**SDH6 Succinate dehydrogenase subunit 6, mitochondrial, Oryza sativa**

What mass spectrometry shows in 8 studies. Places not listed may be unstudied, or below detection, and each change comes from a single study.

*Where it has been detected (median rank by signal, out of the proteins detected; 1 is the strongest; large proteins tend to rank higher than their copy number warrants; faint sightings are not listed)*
- seed	no. 2000 of 6000 (1 study)
- shoot (Oryza sativa with Rhizoctonia solani)	no. 1900 of 4300 (1 study)
- leaf	no. 2500 of 6800 (6 studies, 700 to 6600)
- leaf (Oryza sativa with Magnaporthe oryzae)	no. 1500 of 2300 (1 study)
- shoot	no. 2100 of 4300 (1 study)
- seedling	no. 2600 of 4200 (1 study)

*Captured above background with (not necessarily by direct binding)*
- pull-downs from native extracts of 2-week-old rice seedlings | pull-down from GPX1-overexpressing line vs wild type | 4.4-fold (n=3)

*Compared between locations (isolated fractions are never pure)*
- Oryza sativa | seed vs leaf | 1.6-fold higher (n=3)